Title: MAGI1 (Membrane associated guanylate kinase, WW and PDZ domain containing 1) in Macaca fascicularis

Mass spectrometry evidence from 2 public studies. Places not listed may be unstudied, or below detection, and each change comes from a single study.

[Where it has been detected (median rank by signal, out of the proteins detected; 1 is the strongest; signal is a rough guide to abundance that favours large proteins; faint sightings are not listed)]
* cerebral cortex  #2100 of 5300 (1 study)
* spinal cord  #2700 of 5200 (1 study)

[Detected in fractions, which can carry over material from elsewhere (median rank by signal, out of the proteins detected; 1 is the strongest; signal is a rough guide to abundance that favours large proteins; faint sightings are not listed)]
* cerebral cortex, synaptosomes  #1700 of 7900 (1 study)